**Enterococcus faecalis Ribosomal RNA small subunit methyltransferase A (rsmA)**

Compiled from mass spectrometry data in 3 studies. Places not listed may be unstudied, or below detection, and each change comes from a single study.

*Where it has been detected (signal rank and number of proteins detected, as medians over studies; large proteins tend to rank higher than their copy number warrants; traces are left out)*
- cultured cells — rank 530 of 1100 (2 studies, 320 to 740)
- biofilm (Proteus mirabilis with Enterococcus faecalis) — rank 2700 of 5000 (1 study)
- biofilm (Proteus mirabilis with Escherichia coli with Enterococcus faecalis) — rank 3200 of 5700 (1 study)